Title: Hydroxyisocaproic acid

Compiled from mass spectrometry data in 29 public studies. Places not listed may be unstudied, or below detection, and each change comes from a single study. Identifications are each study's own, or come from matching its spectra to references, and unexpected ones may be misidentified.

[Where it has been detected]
blood plasma (Homo sapiens); 4 studies
blood serum (Homo sapiens); 4 studies
left ventricle (Homo sapiens); 2 studies
blood serum (Mus musculus); 2 studies
cultured cells (Saccharomyces cerevisiae); 2 studies
prostate (Homo sapiens); 1 study
cerebrospinal fluid (Homo sapiens); 1 study
right ventricle (Homo sapiens); 1 study
feces (Homo sapiens); 1 study
feces (Homo sapiens with Campylobacter); 1 study
MIA PaCa-2 cells (Homo sapiens); 1 study
cecal contents (Mus musculus); 1 study
stress erythroid progenitors (Mus musculus); 1 study
hematopoietic stem and progenitor cells (Mus musculus); 1 study
liver (Mus musculus); 1 study
CD8+ T cells (Mus musculus); 1 study
infected red blood cells (Plasmodium falciparum with Homo sapiens); 1 study
blood plasma (Rattus norvegicus); 1 study
cecal microbiota (microbial community); 1 study

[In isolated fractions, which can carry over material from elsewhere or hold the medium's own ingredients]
cardiac fibroblasts, culture medium (Homo sapiens); 1 study
culture medium (Mus musculus); 1 study

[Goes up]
febrile malaria in transmission season vs asymptomatic infection at end of dry season — blood plasma of Malian individuals infected with Plasmodium falciparum — 1.6-fold (n=12)
low-fiber purified diet vs chow, both with anti-PD-1 — serum of female C57BL/6J mice bearing subcutaneous tumors — 1.9-fold (n=8)